**Spg7 (Paraplegin, isoform A) in Drosophila melanogaster [Q9W4W8]**

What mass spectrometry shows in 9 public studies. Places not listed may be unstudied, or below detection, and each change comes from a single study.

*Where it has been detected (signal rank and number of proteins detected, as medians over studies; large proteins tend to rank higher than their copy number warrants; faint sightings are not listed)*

- flight muscle — no. 700 of 2200 (1 study)
- prepupa — no. 1800 of 6900 (1 study)
- larva — no. 2000 of 5100 (2 studies, 1900 to 2100)
- testis — no. 2400 of 5700 (1 study)
- head — no. 2300 of 5100 (2 studies, 2000 to 2500)

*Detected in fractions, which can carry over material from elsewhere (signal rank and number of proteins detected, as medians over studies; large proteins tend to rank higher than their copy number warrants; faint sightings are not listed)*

- Kc167 cells, nucleus — no. 300 of 3600 (1 study)

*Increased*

- fat body of third instar Drosophila melanogaster larvae | POLγ exonuclease-deficient mtDNA mutator vs tamas wild-type control | 1.8x (n=4)
- dissected guts of adult male Drosophila melanogaster | P. entomophila infection (6 h) vs uninfected | 1.5x (n=5)
- dissected guts of adult male Drosophila melanogaster | P. entomophila infection (16 h) vs uninfected | 1.7x (n=5)

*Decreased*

- indirect flight muscles of adult Drosophila melanogaster | salm knockdown vs wild type | 3.3x (n=2)

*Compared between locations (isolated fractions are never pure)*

- Drosophila melanogaster | jump muscle vs flight muscle | 6x lower (n=2)